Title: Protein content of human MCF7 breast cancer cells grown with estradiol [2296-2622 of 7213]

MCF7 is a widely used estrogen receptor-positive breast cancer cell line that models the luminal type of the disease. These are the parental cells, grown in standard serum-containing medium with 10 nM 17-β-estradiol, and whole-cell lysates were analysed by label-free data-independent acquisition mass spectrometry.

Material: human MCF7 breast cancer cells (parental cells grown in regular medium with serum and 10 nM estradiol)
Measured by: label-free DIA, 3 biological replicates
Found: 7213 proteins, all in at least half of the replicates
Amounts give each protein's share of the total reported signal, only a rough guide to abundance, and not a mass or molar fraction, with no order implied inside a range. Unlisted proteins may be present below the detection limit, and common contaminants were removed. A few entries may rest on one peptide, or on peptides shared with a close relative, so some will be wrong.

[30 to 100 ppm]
AAGAB (Alpha- and gamma-adaptin-binding protein p34); ABCD3 (ATP-binding cassette sub-family D member 3); ACACA (Acetyl-CoA carboxylase 1); ACO1 (Cytoplasmic aconitate hydratase); ACOT9 (Acyl-coenzyme A thioesterase 9, mitochondrial); ACSL1 (Long-chain-fatty-acid--CoA ligase 1); ADPGK (ADP-dependent glucokinase); AIF1L (Allograft inflammatory factor 1-like); AK6 (Adenylate kinase isoenzyme 6); ALDH4A1 (Delta-1-pyrroline-5-carboxylate dehydrogenase, mitochondrial); ALDH6A1 (Methylmalonate-semialdehyde/malonate-semialdehyde dehydrogenase [acylating], mitochondrial); ALKBH5 (RNA demethylase ALKBH5); ANKFY1 (Rabankyrin-5); AP1M1 (AP-1 complex subunit mu-1); AP3D1 (AP-3 complex subunit delta-1); AP3S1 (AP-3 complex subunit sigma-1); AQR (RNA helicase aquarius); ATAD1 (Outer mitochondrial transmembrane helix translocase); ATG4B (Cysteine protease ATG4B); ATG7 (Ubiquitin-like modifier-activating enzyme ATG7); ATL3 (Atlastin-3); ATRIP (ATR-interacting protein); AUP1 (Lipid droplet-regulating VLDL assembly factor AUP1); B4GAT1 (Beta-1,4-glucuronyltransferase 1); BRAT1 (Integrator complex assembly factor BRAT1); BUD31 (Protein BUD31 homolog); C3 (Complement C3); CAST (Calpastatin); CCDC22 (Coiled-coil domain-containing protein 22).
CCDC86 (Coiled-coil domain-containing protein 86); CCZ1B/CCZ1 (Vacuolar fusion protein CCZ1 homolog B); CD2AP (CD2-associated protein); CDC42BPA (Serine/threonine-protein kinase MRCK alpha); CDIPT (CDP-diacylglycerol--inositol 3-phosphatidyltransferase); CDK4 (Cyclin-dependent kinase 4); CENPS (Centromere protein S); CEP104 (Centrosomal protein of 104 kDa); CFAP47 (Cilia- and flagella-associated protein 47); CFDP1 (Craniofacial development protein 1); CGGBP1 (CGG triplet repeat-binding protein 1); CGN (Cingulin); CHMP2B (Charged multivesicular body protein 2b); CHMP4A (Charged multivesicular body protein 4a); CISD1 (CDGSH iron-sulfur domain-containing protein 1); CLCC1 (Chloride channel CLIC-like protein 1); CLPP (ATP-dependent Clp protease proteolytic subunit, mitochondrial); CNOT3 (CCR4-NOT transcription complex subunit 3); COA3 (Cytochrome c oxidase assembly factor 3 homolog, mitochondrial); COMMD1 (COMM domain-containing protein 1); COMMD2 (COMM domain-containing protein 2); COPG2 (Coatomer subunit gamma-2); COX20 (Cytochrome c oxidase assembly protein COX20, mitochondrial); CPSF1 (Cleavage and polyadenylation specificity factor subunit 1); CRELD2 (Protein disulfide isomerase CRELD2); CRNKL1 (Crooked neck-like protein 1); CTSA (Lysosomal protective protein); CTSB (Cathepsin B); CUL5 (Cullin-5).
CXXC5 (CXXC-type zinc finger protein 5); DCTN4 (Dynactin subunit 4); DCUN1D1 (DCN1-like protein 1); DDB2 (DNA damage-binding protein 2); DDX41 (Probable ATP-dependent RNA helicase DDX41); DES (Desmin); DIMT1 (Dimethyladenosine transferase); DLG1 (Disks large homolog 1); DNAJC19 (Mitochondrial import inner membrane translocase subunit TIM14); DOCK1 (Dedicator of cytokinesis protein 1); DRG2 (Developmentally-regulated GTP-binding protein 2); EEA1 (Early endosome antigen 1); EIF4A2 (Eukaryotic initiation factor 4A-II); ELOF1 (Transcription elongation factor 1 homolog); ELOVL5 (Very long chain fatty acid elongase 5); ELP1 (Elongator complex protein 1); EPS15 (Epidermal growth factor receptor substrate 15); ERAL1 (GTPase Era, mitochondrial); ESYT2 (Extended synaptotagmin-2); ETHE1 (Persulfide dioxygenase ETHE1, mitochondrial); EXOSC10 (Exosome complex component 10); EXOSC2 (Exosome complex component RRP4); EXOSC3 (Exosome complex component RRP40); EXOSC4 (Exosome complex component RRP41); EXOSC5 (Exosome complex component RRP46); EXOSC7 (Exosome complex component RRP42); EXOSC8 (Exosome complex component RRP43); FAM120A (Constitutive coactivator of PPAR-gamma-like protein 1); FAM83H (Protein FAM83H).
FAM91A1 (Protein FAM91A1); FKBP10 (Peptidyl-prolyl cis-trans isomerase FKBP10); FSCN1 (Fascin); FXR2 (RNA-binding protein FXR2); GAK (Cyclin-G-associated kinase); GAN (Gigaxonin); GCDH (Glutaryl-CoA dehydrogenase, mitochondrial); GCLC (Glutamate--cysteine ligase catalytic subunit); GEMIN4 (Gem-associated protein 4); GGH (Gamma-glutamyl hydrolase); GLA (Alpha-galactosidase A); GLS (Glutaminase kidney isoform, mitochondrial); GMDS (GDP-mannose 4,6 dehydratase); GNAQ (Guanine nucleotide-binding protein G(q) subunit alpha); GRN (Progranulin); GSK3A (Glycogen synthase kinase-3 alpha); GTF2F2 (General transcription factor IIF subunit 2); GTF3C2 (General transcription factor 3C polypeptide 2); GTF3C5 (General transcription factor 3C polypeptide 5); GTPBP10 (GTP-binding protein 10); HDGFL2 (Hepatoma-derived growth factor-related protein 2); HEATR1 (HEAT repeat-containing protein 1); HEXIM1 (Protein HEXIM1); HIGD1A (HIG1 domain family member 1A, mitochondrial); HOOK1 (Protein Hook homolog 1); ILK (Scaffold protein ILK); INPP4B (Inositol polyphosphate 4-phosphatase type II); INTS13 (Integrator complex subunit 13); INTS3 (Integrator complex subunit 3).
IPO8 (Importin-8); IPO9 (Importin-9); IREB2 (Iron-responsive element-binding protein 2); IRF3 (Interferon regulatory factor 3); ISCU (Iron-sulfur cluster assembly enzyme ISCU); IST1 (IST1 homolog); ISY1 (Pre-mRNA-splicing factor ISY1 homolog); IWS1 (Protein IWS1 homolog); JTB (Protein JTB); KDM2A (Lysine-specific demethylase 2A); KIF16B (Kinesin-like protein KIF16B); KIF2C (Kinesin-like protein KIF2C); KIF4A (Chromosome-associated kinesin KIF4A); KNSTRN (Small kinetochore-associated protein); KRI1 (Protein KRI1 homolog); LAMTOR1 (Ragulator complex protein LAMTOR1); LAMTOR2 (Ragulator complex protein LAMTOR2); LBR (Delta(14)-sterol reductase LBR); LDLR (Low-density lipoprotein receptor); LIMS1 (LIM and senescent cell antigen-like-containing domain protein 1); LIN7A (Protein lin-7 homolog A); LLGL1 (Lethal(2) giant larvae protein homolog 1); LLGL2 (LLGL scribble cell polarity complex component 2); LRPAP1 (Alpha-2-macroglobulin receptor-associated protein); LSM14B (Protein LSM14 homolog B); MAGT1 (Dolichyl-diphosphooligosaccharide--protein glycosyltransferase subunit MAGT1); MAN2B1 (Lysosomal alpha-mannosidase); MAP2K3 (Dual specificity mitogen-activated protein kinase kinase 3); MAPK14 (Mitogen-activated protein kinase 14).
MARCHF5 (E3 ubiquitin-protein ligase MARCHF5); MBOAT7 (Membrane-bound acylglycerophosphatidylinositol O-acyltransferase MBOAT7); MEAK7 (MTOR-associated protein MEAK7); MEPCE (7SK snRNA methylphosphate capping enzyme); METAP2 (Methionine aminopeptidase 2); METTL13 (eEF1A lysine and N-terminal methyltransferase); METTL2B (tRNA N(3)-cytidine methyltransferase METTL2B); MMTAG2 (Multiple myeloma tumor-associated protein 2); MOB1B (MOB kinase activator 1B); MORC2 (ATPase MORC2); MORF4L2 (Mortality factor 4-like protein 2); MPC2 (Mitochondrial pyruvate carrier 2); MRPL10 (Large ribosomal subunit protein uL10m); MRPL20 (Large ribosomal subunit protein bL20m); MRPL28 (Large ribosomal subunit protein bL28m); MRPL34 (Large ribosomal subunit protein bL34m); MRPS10 (Small ribosomal subunit protein uS10m); MRPS12 (Small ribosomal subunit protein uS12m); MRPS24 (Small ribosomal subunit protein uS3m); MRPS33 (Small ribosomal subunit protein mS33); MTA3 (Metastasis-associated protein MTA3); MTG1 (Mitochondrial ribosome-associated GTPase 1); MTX1 (Metaxin-1); NAB2 (NGFI-A-binding protein 2); NCBP3 (Nuclear cap-binding protein subunit 3); NEMF (Ribosome quality control complex subunit NEMF); NFYC (Nuclear transcription factor Y subunit gamma); NKRF (NF-kappa-B-repressing factor); NOC4L (Nucleolar complex protein 4 homolog).
NOL11 (Nucleolar protein 11); NOL9 (Polynucleotide 5'-hydroxyl-kinase NOL9); NOP9 (Nucleolar protein 9); NSFL1C (NSFL1 cofactor p47); NUDCD3 (NudC domain-containing protein 3); NUP205 (Nuclear pore complex protein Nup205); NUP58 (Nucleoporin p58/p45); OAS3 (2'-5'-oligoadenylate synthase 3); OSBPL8 (Oxysterol-binding protein-related protein 8); OSGEP (tRNA N6-adenosine threonylcarbamoyltransferase); PACSIN3 (Protein kinase C and casein kinase substrate in neurons protein 3); PADI2 (Protein-arginine deiminase type-2); PAF1 (RNA polymerase II-associated factor 1 homolog); PAPOLA (Poly(A) polymerase alpha); PDS5B (Sister chromatid cohesion protein PDS5 homolog B); PFKFB2 (6-phosphofructo-2-kinase/fructose-2,6-bisphosphatase 2); PFN3 (Profilin-3); PITHD1 (PITH domain-containing protein 1); PITPNB (Phosphatidylinositol transfer protein beta isoform); PLD3 (5'-3' exonuclease PLD3); PLEKHF2 (Pleckstrin homology domain-containing family F member 2); PLOD2 (Procollagen-lysine,2-oxoglutarate 5-dioxygenase 2); PLOD3 (Multifunctional procollagen lysine hydroxylase and glycosyltransferase LH3); POFUT1 (GDP-fucose protein O-fucosyltransferase 1); POLD2 (DNA polymerase delta subunit 2); POLDIP3 (Polymerase delta-interacting protein 3); POP1 (Ribonucleases P/MRP protein subunit POP1); PPAN (Suppressor of SWI4 1 homolog); PPIL3 (Peptidyl-prolyl cis-trans isomerase-like 3).
PPP1R13L (RelA-associated inhibitor); PPP1R8 (Nuclear inhibitor of protein phosphatase 1); PPP2R5E (Serine/threonine-protein phosphatase 2A 56 kDa regulatory subunit epsilon isoform); PPP4R3A (Serine/threonine-protein phosphatase 4 regulatory subunit 3A); PRIM1 (DNA primase small subunit); PRIM2 (DNA primase large subunit); PRKAA1 (5'-AMP-activated protein kinase catalytic subunit alpha-1); PRPF3 (U4/U6 small nuclear ribonucleoprotein Prp3); PRRC2B (Protein PRRC2B); PSME4 (Proteasome activator complex subunit 4); PSMF1 (Proteasome inhibitor PI31 subunit); PTGR1 (Prostaglandin reductase 1); PXN (Paxillin); QNG1 (Queuosine 5'-phosphate N-glycosylase/hydrolase); QSOX2 (Sulfhydryl oxidase 2); QTRT1 (Queuine tRNA-ribosyltransferase catalytic subunit 1); RAB5B (Ras-related protein Rab-5B); RABL3 (Rab-like protein 3); RABL6 (Rab-like protein 6); RACGAP1 (Rac GTPase-activating protein 1); RANBP9 (Ran-binding protein 9); RBM15 (RNA-binding protein 15); RBM27 (RNA-binding protein 27); RBM34 (RNA-binding protein 34); RBM38 (RNA-binding protein 38); RBX1 (E3 ubiquitin-protein ligase RBX1); RCL1 (RNA 3'-terminal phosphate cyclase-like protein); RCOR3 (REST corepressor 3); RELA (Transcription factor p65).
RFC5 (Replication factor C subunit 5); RHOB (Rho-related GTP-binding protein RhoB); RNASEH2A (Ribonuclease H2 subunit A); RNF40 (E3 ubiquitin-protein ligase BRE1B); RPAP3 (RNA polymerase II-associated protein 3); RPP30 (Ribonuclease P protein subunit p30); RPRD2 (Regulation of nuclear pre-mRNA domain-containing protein 2); RSBN1 (Lysine-specific demethylase 9); RSRC2 (Arginine/serine-rich coiled-coil protein 2); RTKN (Rhotekin); RTN4 (Reticulon); S100A8 (Protein S100-A8); SACM1L (Phosphatidylinositol-3-phosphatase SAC1); SARS2 (Serine--tRNA ligase, mitochondrial); SCYL2 (SCY1-like protein 2); SEC24A (Protein transport protein Sec24A); SEC62 (Translocation protein SEC62); SEC63 (Translocation protein SEC63 homolog); SEPTIN8 (Septin-8); SHPRH (E3 ubiquitin-protein ligase SHPRH); SIN3A (Paired amphipathic helix protein Sin3a); SKIC8 (Superkiller complex protein 8); SLC12A2 (Solute carrier family 12 member 2); SLC25A15 (Mitochondrial ornithine transporter 1); SLC25A22 (Mitochondrial glutamate carrier 1); SLC34A2 (Sodium-dependent phosphate transport protein 2B); SLC35A4 (SLC35A4 upstream open reading frame protein); SLC5A6 (Sodium-dependent multivitamin transporter); SMARCC2 (SWI/SNF complex subunit SMARCC2).
SMN1 (Survival motor neuron protein); SMYD5 (Protein-lysine N-trimethyltransferase SMYD5); SNF8 (Vacuolar-sorting protein SNF8); SNX17 (Sorting nexin-17); SORT1 (Sortilin); SPINT1 (Kunitz-type protease inhibitor 1); SRPRA (Signal recognition particle receptor subunit alpha); SSR3 (Translocon-associated protein subunit gamma); SSU72 (RNA polymerase II subunit A C-terminal domain phosphatase SSU72); STAG1 (Cohesin subunit SA-1); STAT3 (Signal transducer and activator of transcription 3); STRN4 (Striatin-4); SUPT5H (Transcription elongation factor SPT5); SURF1 (Surfeit locus protein 1); SYMPK (Symplekin); TAF7 (Transcription initiation factor TFIID subunit 7); TAMM41 (Phosphatidate cytidylyltransferase, mitochondrial); TAPT1 (Transmembrane anterior posterior transformation protein 1 homolog); TBC1D10A (TBC1 domain family member 10A); TBC1D9B (TBC1 domain family member 9B); TBL1XR1 (F-box-like/WD repeat-containing protein TBL1XR1); TCEA2 (Transcription elongation factor A protein 2); THOC6 (THO complex subunit 6); THUMPD3 (tRNA (guanine(6)-N(2))-methyltransferase THUMP3); TJP2 (Tight junction protein 2); TMED1 (Transmembrane emp24 domain-containing protein 1); TMEM192 (Transmembrane protein 192); TMEM214 (Transmembrane protein 214); TMEM33 (Transmembrane protein 33).
TMX3 (Protein disulfide-isomerase TMX3); TNPO3 (Transportin-3); TOR1A (Torsin-1A); TRAPPC4 (Trafficking protein particle complex subunit 4); TRIM16 (Tripartite motif-containing protein 16); TSC2 (Tuberin); TSG101 (Tumor susceptibility gene 101 protein); TSNAX (Translin-associated protein X); TUBGCP2 (Gamma-tubulin complex component 2); UAP1L1 (UDP-N-acetylhexosamine pyrophosphorylase-like protein 1); UBE2B (Ubiquitin-conjugating enzyme E2 B); UBL3 (Ubiquitin-like protein 3); UBR2 (E3 ubiquitin-protein ligase UBR2); UHRF1 (E3 ubiquitin-protein ligase UHRF1); UPF2 (Regulator of nonsense transcripts 2); UQCC3 (Ubiquinol-cytochrome-c reductase complex assembly factor 3); VCPIP1 (Deubiquitinating protein VCPIP1); VKORC1 (Vitamin K epoxide reductase complex subunit 1); VMP1 (Vacuole membrane protein 1); VPS11 (Vacuolar protein sorting-associated protein 11 homolog); VPS28 (Vacuolar protein sorting-associated protein 28 homolog); VPS36 (Vacuolar protein-sorting-associated protein 36); VWA8 (von Willebrand factor A domain-containing protein 8); WASH3P/WASH2P (Putative WAS protein family homolog 3); WASHC5 (WASH complex subunit 5); WDHD1 (WD repeat and HMG-box DNA-binding protein 1); WDR26 (WD repeat-containing protein 26); WDR82 (WD repeat-containing protein 82); WNK1 (Serine/threonine-protein kinase WNK1).
XAB2 (Pre-mRNA-splicing factor SYF1); XPOT (Exportin-T); YARS2 (Tyrosine--tRNA ligase, mitochondrial); YES1 (Tyrosine-protein kinase Yes); YIPF4 (Protein YIPF4); YLPM1 (YLP motif-containing protein 1); YRDC (Threonylcarbamoyl-AMP synthase); ZC3H12A (Endoribonuclease ZC3H12A).